**PRP42 (U1 small nuclear ribonucleoprotein component PRP42), Saccharomyces cerevisiae [Q03776]**

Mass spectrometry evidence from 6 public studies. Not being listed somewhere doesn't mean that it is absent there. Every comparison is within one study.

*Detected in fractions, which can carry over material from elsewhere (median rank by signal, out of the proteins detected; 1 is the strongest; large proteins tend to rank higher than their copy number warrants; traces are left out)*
• cultured cells, chromatin; no. 830 of 4600 (1 study)

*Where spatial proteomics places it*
• nucleus; yeast cells

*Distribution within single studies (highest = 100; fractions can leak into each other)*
• fractions of cultured cells: crude membranes 100, whole 58, carbonate-washed membranes 35, ER membranes, Rtn1 immunoisolation 23

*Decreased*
• Saccharomyces cerevisiae chemostat cultures at dilution rate 0.2 per hour; nitrogen limitation (C/N 50) vs carbon limitation: 1.4-fold (n=2)
• chromatin fraction of alpha-factor G1-arrested Saccharomyces cerevisiae cells; Zeocin vs untreated, in wild-type cells: 1.4-fold (n=3)

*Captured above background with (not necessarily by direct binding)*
• anti-FLAG pull-downs from Saccharomyces cerevisiae cells; FLAG-tagged Jlp2 pull-down vs HA-tagged Jlp2 control: 11-fold (n=4)